== Streptomyces albus SSHG_02870 (Hydrolase) ==

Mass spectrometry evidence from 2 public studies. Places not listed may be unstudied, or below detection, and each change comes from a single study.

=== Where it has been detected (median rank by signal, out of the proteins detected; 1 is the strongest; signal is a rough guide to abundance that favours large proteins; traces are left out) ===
  cultured cells  no. 740 of 1800 (2 studies, 730 to 750)

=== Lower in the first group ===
  Streptomyces albus cultures grown in test tubes for 1 day; 1 copy of CYP119 vs control strain without CYP119: 12x (n=6)
  Streptomyces albus cultures grown in test tubes for 1 day; 3 copies of CYP119 vs control strain without CYP119: 11x (n=6)